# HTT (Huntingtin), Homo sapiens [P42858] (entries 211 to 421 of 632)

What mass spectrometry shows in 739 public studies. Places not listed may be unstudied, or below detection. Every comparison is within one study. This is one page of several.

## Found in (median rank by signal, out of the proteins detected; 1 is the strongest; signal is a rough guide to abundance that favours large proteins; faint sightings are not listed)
- stem cell-derived cerebral organoids | no. 2300 of 5600 (1 study)
- HFFF2 cells | no. 2500 of 6700 (1 study)
- ME-1 cells | no. 2300 of 5800 (1 study)
- CD4+CCR6+ T cells | no. 2200 of 5000 (1 study)
- iPSC-derived cardiac cells | no. 2500 of 6800 (1 study)
- hepatic stellate cells | no. 2500 of 6400 (1 study)
- bronchoalveolar lavage fluid | no. 2100 of 4600 (1 study)
- Kasumi-1 cells | no. 2200 of 5000 (2 studies, 1600 to 2800)
- umbilical vein endothelial cells | no. 2400 of 5900 (3 studies, 1600 to 4100)
- MV4-11 cells | no. 2500 of 6700 (5 studies, 1600 to 4200)
- melanoma | no. 2600 of 7300 (3 studies, 990 to 2700)
- bone marrow stromal stem cells | no. 1900 of 3700 (1 study)
- Burkitt lymphoma tumor | no. 2200 of 4900 (1 study)
- pelvis bone marrow | no. 2300 of 5500 (1 study)
- microglia | no. 2700 of 7200 (1 study)
- HFFF-TERT fibroblasts | no. 2600 of 6900 (2 studies)
- dentate gyrus | no. 2200 of 4900 (1 study)
- U2OS cells | no. 2600 of 6700 (12 studies, middle half 1900 to 3200)
- glioblastoma cells | no. 2700 of 7200 (3 studies, 1200 to 3000)
- HFF-1 cells | no. 2700 of 7200 (2 studies, 2100 to 3200)
- pancreatic stellate cells | no. 2000 of 4200 (1 study)
- iPSC-derived neurons | no. 2600 of 6800 (6 studies, 2300 to 3300)
- monocyte-derived mature dendritic cells | no. 2000 of 3900 (1 study)
- HPAC cells | no. 2500 of 6100 (1 study)
- SW1990 cells | no. 2700 of 7000 (1 study)
- colon mucosa | no. 2200 of 4900 (1 study)
- iPSC-derived myoblasts | no. 2400 of 5700 (1 study)
- breast tumor | no. 1800 of 3200 (3 studies, 1200 to 2000)
- Merkel cell carcinoma xenograft tumor (Homo sapiens with Mus musculus) | no. 3300 of 11000 (1 study)
- HEK293 cells | no. 2700 of 7100 (32 studies, middle half 2000 to 3400)
- U-87 MG cells | no. 2800 of 7400 (3 studies, 1300 to 4800)
- PL-21 cells | no. 2400 of 5700 (1 study)
- NB4 cells | no. 2200 of 4900 (2 studies, 2100 to 2400)
- pancreatic islets | no. 2400 of 5800 (2 studies, 2100 to 2800)
- HEK293T cells (Homo sapiens with Severe acute respiratory syndrome coronavirus 2) | no. 2300 of 5200 (1 study)
- MCF7-TR cells | no. 1800 of 3100 (1 study)
- KG-1 cells | no. 2500 of 6000 (1 study)
- ML-2 cells | no. 2500 of 5800 (1 study)
- SEM cells | no. 2900 of 8100 (1 study)
- substantia nigra | no. 2300 of 5000 (2 studies, 2200 to 2400)
- adrenal gland | no. 2700 of 6900 (2 studies, 2000 to 3400)
- Hs 578T cells | no. 2500 of 5600 (2 studies, 2000 to 2900)
- colon goblet cells | no. 2700 of 6800 (1 study)
- WaGa cells (Homo sapiens with Merkel cell polyomavirus) | no. 2100 of 4200 (1 study)
- HFFF-TERT fibroblasts (Homo sapiens with Vaccinia virus) | no. 2700 of 6900 (2 studies, 2700 to 2800)
- colon | no. 2200 of 4600 (4 studies, 2000 to 4100)
- HEL92.1.7 cells | no. 2500 of 5800 (1 study)
- soleus muscle | no. 2500 of 5800 (1 study)
- SET-2 cells | no. 2500 of 5900 (1 study)
- OCI-AML3 cells | no. 2200 of 4500 (2 studies, 1900 to 2500)
- lymphoma cell lines | no. 3200 of 9100 (1 study)
- monocyte-derived mature dendritic cells (Homo sapiens with Human alphaherpesvirus 2) | no. 2100 of 3900 (1 study)
- skin | no. 2400 of 5000 (4 studies, 1900 to 2500)
- vertebra bone marrow | no. 2500 of 5400 (1 study)
- SW1463 cells | no. 3100 of 8600 (1 study)
- valve interstitial cells | no. 2900 of 7600 (1 study)
- cancer cell lines | no. 2800 of 6900 (2 studies, 2400 to 3200)
- esophagus | no. 2600 of 5900 (2 studies, 2200 to 3000)
- cancer-associated fibroblasts | no. 2800 of 6700 (2 studies, 2100 to 3500)
- NCI-H660 cells | no. 3300 of 9500 (1 study)
- liver | no. 2400 of 5100 (7 studies, 1800 to 2900)
- diffuse intrinsic pontine glioma cells | no. 2200 of 4100 (1 study)
- A549-ACE2 cells (Homo sapiens with Severe acute respiratory syndrome coronavirus 2) | no. 2600 of 5700 (2 studies, 2500 to 2700)
- OVCAR-3 cells | no. 3200 of 8700 (2 studies, 1900 to 4500)
- H4 cells | no. 2400 of 5100 (1 study)
- occipital cortex | no. 2100 of 3800 (1 study)
- monocytes (Homo sapiens with Zika virus) | no. 1800 of 2800 (1 study)
- U251 cells | no. 2800 of 6600 (2 studies, 1900 to 3700)
- HAP1 cells | no. 2900 of 7100 (9 studies, middle half 2400 to 3300)
- A375 cells | no. 2700 of 6200 (8 studies, middle half 2100 to 3300)
- TIG-3 cells | no. 2800 of 6700 (1 study)
- low-grade serous ovarian carcinoma cell lines | no. 2600 of 5500 (1 study)
- HUVEC | no. 3000 of 7500 (4 studies, 2100 to 4000)
- naive pluripotent stem cells | no. 2300 of 4300 (1 study)
- LP-1 cells | no. 3100 of 8100 (1 study)
- fibroblasts (Homo sapiens with Murine respirovirus) | no. 3000 of 7300 (1 study)
- Jurkat cells | no. 3000 of 7100 (10 studies, middle half 1800 to 3500)
- Caco-2 cells | no. 2500 of 5200 (5 studies, 1300 to 3400)
- THP-1 cells | no. 2700 of 5900 (12 studies, middle half 1500 to 3300)
- A549-ACE2 cells | no. 2700 of 5700 (2 studies, 2600 to 2700)
- adipocytes | no. 2200 of 3700 (2 studies, 1300 to 3000)
- bronchial epithelial cells | no. 2600 of 5500 (1 study)
- bone marrow mesenchymal stromal cells | no. 2700 of 5800 (1 study)
- sperm | no. 2900 of 6800 (2 studies, 1700 to 4100)
- mature monocyte-derived dendritic cells (Homo sapiens with human herpesvirus 1) | no. 2200 of 3800 (1 study)
- HT-1080 cells | no. 3200 of 8200 (3 studies, 1900 to 3400)
- bronchial epithelial cells (Homo sapiens with Severe acute respiratory syndrome-related coronavirus) | no. 2600 of 5400 (1 study)
- synovial fibroblasts | no. 2700 of 6000 (1 study)
- parietal cortex | no. 2200 of 3700 (1 study)
- breast | no. 2900 of 6600 (2 studies, 2400 to 3400)
- prostate cancer organoids | no. 3000 of 7100 (1 study)
- cerebral organoids | no. 2800 of 6100 (6 studies, 1600 to 3300)
- HaCaT cells | no. 3300 of 8400 (3 studies, 2100 to 3400)
- liver spheroids | no. 2800 of 5900 (1 study)
- pancreatic duct-like organoids | no. 2600 of 5000 (2 studies, 2300 to 2800)
- kidney | no. 2400 of 4200 (4 studies, 1300 to 3000)
- T-ALL cells | no. 3200 of 7500 (1 study)
- PSN1 cells | no. 3400 of 8900 (1 study)
- OCI-AML2 cells | no. 2600 of 5200 (2 studies, 2400 to 2800)
- 92-1 cells | no. 2000 of 2900 (1 study)
- hepatocytes | no. 2500 of 4600 (4 studies, 2100 to 3200)
- HEK293 Flp-In cells | no. 3400 of 8400 (1 study)
- ovarian carcinoma | no. 2500 of 4400 (1 study)
- fibroblasts | no. 3100 of 6800 (5 studies, 1500 to 3600)
- epidermis of skin equivalent | no. 2300 of 3700 (1 study)
- MEG-01 cells | no. 3200 of 7300 (2 studies, 2800 to 3600)
- patient-derived tumoroids | no. 3000 of 6600 (1 study)
- neural stem cells | no. 3400 of 8400 (2 studies, 3000 to 3900)
- H9 embryonic stem cells | no. 2500 of 4600 (1 study)
- thyroid gland | no. 2400 of 4000 (1 study)
- NBL-S cells | no. 2300 of 3900 (1 study)
- bronchial epithelial cells (Homo sapiens with Severe acute respiratory syndrome coronavirus 2) | no. 2800 of 5400 (1 study)
- tonsil | no. 2700 of 5000 (1 study)
- endothelial cells | no. 2500 of 4300 (1 study)
- HCT116 cells | no. 3100 of 6900 (4 studies, 2600 to 4000)
- glioblastoma stem cells | no. 2200 of 3400 (1 study)
- heart left ventricle | no. 2800 of 5500 (3 studies, 1600 to 3400)
- lung microvascular endothelial cells | no. 2600 of 4600 (1 study)
- OV81.2 cells | no. 3200 of 7200 (1 study)
- LUHMES cells | no. 2600 of 4700 (2 studies, 1500 to 3800)
- WM239A cells | no. 3200 of 7200 (1 study)
- pancreas | no. 3100 of 6300 (2 studies, 2700 to 3400)
- AC16 cells | no. 3100 of 6500 (2 studies, 2500 to 3700)
- intestinal organoid monolayers (Homo sapiens with microbial community) | no. 3100 of 6300 (1 study)
- intermediate monocytes | no. 2500 of 4100 (1 study)
- HepAD38 cells | no. 2600 of 4400 (1 study)
- NCI-H2030 cells | no. 3100 of 6200 (1 study)
- colorectal cancer organoids | no. 3100 of 6300 (2 studies, 2400 to 3800)
- BT-549 cells | no. 3300 of 7200 (2 studies, 1900 to 4700)
- PLB-985 cells | no. 3000 of 5900 (1 study)
- COR-L24 cells | no. 3600 of 8500 (1 study)
- SIG-M5 cells | no. 3000 of 5800 (1 study)
- occipital artery | no. 2600 of 4200 (1 study)
- MM.1S cells | no. 3300 of 6800 (5 studies, 720 to 4800)
- HL-60 cells | no. 3000 of 5700 (3 studies, 2000 to 3400)
- iPSC-derived dopaminergic neurons | no. 3700 of 8800 (1 study)
- LM3 cells | no. 2900 of 5300 (1 study)
- frontal cortex | no. 2500 of 3900 (4 studies, 550 to 4000)
- mature monocyte-derived dendritic cells (Homo sapiens with human herpesvirus 2) | no. 2500 of 3800 (1 study)
- Caco-2 cells (Homo sapiens with Severe acute respiratory syndrome coronavirus 2) | no. 2900 of 5200 (3 studies, 650 to 3400)
- OE33 cells | no. 2900 of 5500 (1 study)
- carotid atherosclerotic plaque | no. 2700 of 4400 (1 study)
- skin fibroblasts | no. 2800 of 5000 (4 studies, 2000 to 4100)
- Flp-In 293 cells | no. 3500 of 7700 (1 study)
- SW480 cells | no. 3600 of 8200 (4 studies, 1600 to 5500)
- temporal lobe | no. 2500 of 3800 (1 study)
- H1299 cells | no. 3500 of 7500 (2 studies, 3100 to 3800)
- A549 cells | no. 3400 of 7300 (17 studies, middle half 2400 to 4200)
- stem cell-derived islets | no. 2800 of 4700 (1 study)
- EGI-1 cells | no. 3100 of 5800 (1 study)
- iPSC-derived cortical neurons | no. 3000 of 5500 (2 studies, 1800 to 4200)
- colorectal tumor | no. 3600 of 8000 (2 studies, 3200 to 4100)
- HCT-15 cells | no. 3000 of 5400 (1 study)
- telencephalic organoids | no. 3100 of 5900 (1 study)
- HK-2 cells (Homo sapiens with Severe acute respiratory syndrome coronavirus 2) | no. 2700 of 4300 (1 study)
- pluripotent stem cells | no. 3100 of 5600 (1 study)
- differentiated neural progenitor cells | no. 3200 of 5900 (1 study)
- jejunal enteroids | no. 3400 of 6700 (1 study)
- Huh7 xenograft tumor (Homo sapiens with Mus musculus) | no. 2700 of 4400 (1 study)
- SW620 cells | no. 3500 of 7200 (2 studies, 3400 to 3600)
- AML blasts | no. 3100 of 5800 (2 studies, 2800 to 3500)
- NCI-H1975 cells | no. 3700 of 7900 (1 study)
- lung | no. 3200 of 5800 (5 studies, 990 to 3700)
- exocrine pancreas | no. 3400 of 6700 (1 study)
- MelJuSo cells | no. 3400 of 6700 (1 study)
- DAOY cells | no. 3500 of 7000 (1 study)
- kidney tubules | no. 3000 of 5000 (1 study)
- brain microvascular endothelial cells | no. 3100 of 5300 (3 studies, 2200 to 5100)
- SK-N-BE(2) cells (Homo sapiens with Human alphaherpesvirus 3) | no. 3200 of 5600 (1 study)
- KYSE-270 cells | no. 3800 of 8300 (1 study)
- CD4+ T cells | no. 3700 of 7700 (2 studies, 2400 to 5000)
- PeTa cells | no. 2600 of 3700 (1 study)
- skin tumor | no. 3400 of 6500 (1 study)
- ChiPS4 cells | no. 2600 of 3900 (1 study)
- T cells | no. 3100 of 5300 (2 studies, 2600 to 3600)
- mobilized peripheral blood CD34+ cells | no. 3900 of 8300 (1 study)
- Calu-3 cells (Homo sapiens with Severe acute respiratory syndrome coronavirus 2) | no. 3700 of 7400 (3 studies, 2700 to 4200)
- T-REx-293 cells | no. 3600 of 7100 (2 studies, 2300 to 5000)
- HaCaT cells (Homo sapiens with Human alphaherpesvirus 1) | no. 3300 of 5800 (1 study)
- vertebra | no. 3300 of 5700 (1 study)
- A1847 cells | no. 2900 of 4400 (1 study)
- HFF-1 cells (Homo sapiens with Human betaherpesvirus 5) | no. 3100 of 5100 (1 study)
- keratinocytes | no. 2700 of 4000 (1 study)
- pelvis | no. 3200 of 5400 (1 study)
- K562 cells | no. 3600 of 7100 (9 studies, middle half 3100 to 4600)
- PC-3 cells | no. 3700 of 7200 (6 studies, 690 to 4800)
- proximal tubular epithelial cells | no. 3500 of 6400 (1 study)
- H441 cells | no. 3800 of 7600 (3 studies, 1700 to 4700)
- gingival fibroblasts (Homo sapiens with Human alphaherpesvirus 1) | no. 3200 of 5200 (1 study)
- prostate cancer cells | no. 4000 of 8400 (2 studies, 2900 to 5100)
- SK-N-BE(2) cells | no. 3600 of 6600 (2 studies, 2700 to 4400)
- BE(2)-C cells | no. 3800 of 7400 (1 study)
- bone marrow plasma cells | no. 3400 of 5900 (1 study)
- CaOV3 cells | no. 3200 of 5000 (1 study)
- lung endothelial cells | no. 4100 of 8500 (1 study)
- gastric cancer cell lines | no. 3900 of 7500 (1 study)
- THP-1 cells (Homo sapiens with Semliki Forest virus) | no. 3100 of 4900 (1 study)
- cardiac endothelial cells | no. 4100 of 8400 (1 study)
- iPSC-derived cardiomyocyte differentiation culture | no. 2900 of 4400 (1 study)
- thoracic aorta | no. 3700 of 6800 (1 study)
- limbal epithelial stem cells | no. 2900 of 4100 (1 study)
- neural progenitor cells | no. 3900 of 7500 (2 studies, 3500 to 4300)
- skin organoid epidermis | no. 3800 of 7100 (1 study)
- kidney endothelial cells | no. 4100 of 8500 (1 study)
- trophoblast stem cells | no. 3200 of 5200 (2 studies, 2600 to 3900)
- SUM159PT cells | no. 3500 of 6000 (4 studies, 530 to 3900)
- 22Rv1 cells | no. 3500 of 6000 (4 studies, 1400 to 3900)
- dermal fibroblasts | no. 3500 of 6100 (4 studies, 3000 to 3700)
- induced hepatocytes | no. 3500 of 5900 (1 study)
- exocrine pancreas parenchyma | no. 3500 of 5900 (1 study)
- brain endothelial cells | no. 4200 of 8500 (1 study)